## NHP6A Non-histone chromosomal protein 6A, Saccharomyces cerevisiae

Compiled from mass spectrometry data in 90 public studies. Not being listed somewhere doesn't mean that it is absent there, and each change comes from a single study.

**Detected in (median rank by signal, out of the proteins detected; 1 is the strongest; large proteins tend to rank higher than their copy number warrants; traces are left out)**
- colonies; rank 510 of 2500 (1 study)
- cultured cells; rank 580 of 3100 (77 studies, middle half 450 to 920)
- meiotic cells; rank 920 of 2600 (1 study)

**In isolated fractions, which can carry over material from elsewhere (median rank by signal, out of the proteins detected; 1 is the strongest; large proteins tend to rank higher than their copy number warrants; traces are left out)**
- cultured cells, 78,000 g pellet; rank 230 of 2800 (1 study)
- cultured cells, nucleus; rank 300 of 3400 (2 studies, 78 to 520)
- cultured cells, 24,000 g pellet; rank 320 of 3400 (1 study)
- cultured cells, 12,000 g pellet; rank 370 of 3600 (1 study)
- cultured cells, 6,000 g pellet; rank 480 of 4000 (1 study)
- cultured cells, chromatin; rank 630 of 4000 (1 study)
- cultured cells, 3,000 g pellet; rank 640 of 3900 (1 study)
- cultured cells, cytosol; rank 540 of 2600 (1 study)
- cultured cells, 1,000 g pellet; rank 660 of 3900 (1 study)
- cultured cells, soluble fraction; rank 630 of 2700 (1 study)
- cultured cells, mitochondria; rank 660 of 3000 (3 studies, 480 to 890)
- cultured cells, insoluble fraction; rank 830 of 3000 (2 studies, 710 to 940)

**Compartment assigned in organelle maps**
- nucleus; yeast cells

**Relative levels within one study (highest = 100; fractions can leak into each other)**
- fractions of cultured cells: 78,000 g pellet 100, 24,000 g pellet 72, 6,000 g pellet 64, 12,000 g pellet 64, down to cytosol 39

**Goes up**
- 10 h vs 0 h in sporulation medium — diploid SK1 budding yeast cells — 1.8x (n=3)
- prior heat shock vs no heat shock, 1 h glucose starvation — haploid Saccharomyces cerevisiae cells grown in SCD medium — 1.7x (n=4)

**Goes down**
- NatA knockout vs wild type, both grown on glycerol — BY4741 yeast cells — 1.9x (n=3)
- Zeocin vs untreated, in wild-type cells — chromatin fraction of alpha-factor G1-arrested Saccharomyces cerevisiae cells — 2.9x (n=3)
- 42 °C for 60 min vs 25 °C, wild type — Saccharomyces cerevisiae cells — 2.1x (n=3)
- 42 °C for 60 min vs 25 °C, Hsf1-depleted Msn2/4-deleted cells — Saccharomyces cerevisiae cells — 3x (n=3)
- 37 °C for 60 min vs 25 °C, Hsf1-depleted Msn2/4-deleted cells — Saccharomyces cerevisiae cells — 2.2x (n=3)
- 42 °C for 30 min vs 25 °C, Hsf1-depleted Msn2/4-deleted cells — Saccharomyces cerevisiae anchor-away strain cells — 1.9x (n=3)
- 37 °C vs 23 °C in wild type — mitochondria isolated from Saccharomyces cerevisiae YPH499 cells — 1.7x (n=4)

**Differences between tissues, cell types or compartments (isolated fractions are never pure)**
- Elo3-isolated ER membranes vs whole cell lysate — Saccharomyces cerevisiae cells expressing Elo3 bait grown in SCD complete medium — 28x lower (n=3)
- Rtn1-isolated ER membranes vs whole cell lysate — Saccharomyces cerevisiae cells expressing Rtn1 bait grown in SCD complete medium — 28x lower (n=3)

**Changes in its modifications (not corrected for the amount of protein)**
- T3 phosphorylation (P11632): starvation vs exponential growth — Saccharomyces cerevisiae BY4741 cells — 10x higher (n=2)
- T47 phosphorylation (P11632): nocodazole mitotic arrest (90 min) vs early S-phase (30 min) after release from G1 — W303 Saccharomyces cerevisiae cells synchronized in G1 with alpha factor and released — 4.3x higher (n=3)
- T47 phosphorylation (P11632): nitrogen starvation vs exponential growth, wild type — Saccharomyces cerevisiae wild-type cells grown in synthetic dextrose complete medium — 1.8x lower (n=6)